LILRA6 – Leukocyte immunoglobulin-like receptor subfamily A member 6 in Homo sapiens

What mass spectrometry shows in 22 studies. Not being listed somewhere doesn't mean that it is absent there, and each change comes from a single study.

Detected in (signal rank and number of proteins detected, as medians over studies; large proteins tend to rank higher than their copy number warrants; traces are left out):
* bronchoalveolar lavage fluid | #1000 of 2800 (2 studies, 560 to 1500)
* blood neutrophils | #1500 of 3900 (8 studies, middle half 1300 to 1700)
* monocyte-derived macrophages | #2000 of 5000 (6 studies, 1600 to 2800)
* iPSC-derived macrophages | #2900 of 9100 (1 study)
* peripheral blood mononuclear cells | #3400 of 6600 (1 study)
* PANC-1 cells | #5700 of 8400 (1 study)

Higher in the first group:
* 7 days storage vs immediate processing, citrate tube, in large extracellular vesicles isolated from blood plasma of healthy adults: quantified only in Citrate 7 d (n=3)

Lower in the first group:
* interleukin-4 (M2a polarisation) vs M-CSF-only control, in surface proteins of human monocyte-derived macrophages differentiated in culture from CD14+ blood monocytes: 1.9× (n=2)

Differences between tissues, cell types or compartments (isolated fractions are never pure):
* low-density vs normal-density neutrophils, both from G-CSF-treated donors, in Homo sapiens: 4.3× lower (n=6)